At1g27595 (Symplekin), Arabidopsis thaliana [AT1G27595]

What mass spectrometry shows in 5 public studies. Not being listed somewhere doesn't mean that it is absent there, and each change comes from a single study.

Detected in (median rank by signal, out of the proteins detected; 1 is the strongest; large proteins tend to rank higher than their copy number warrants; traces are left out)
- root; rank 4400 of 7800 (2 studies, 3100 to 5600)
- whole plant; rank 5200 of 10000 (1 study)

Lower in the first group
- nitrogen starvation vs control with nitrogen, in atg5 knockout [Arabidopsis thaliana plants]: 1.6-fold (n=4)

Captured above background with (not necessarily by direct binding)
- CHR4 pull-down vs YFP alone [GFP-trap pull-downs from nuclei of Arabidopsis thaliana shoot tissue]: quantified only in CHR4 bait (n=3)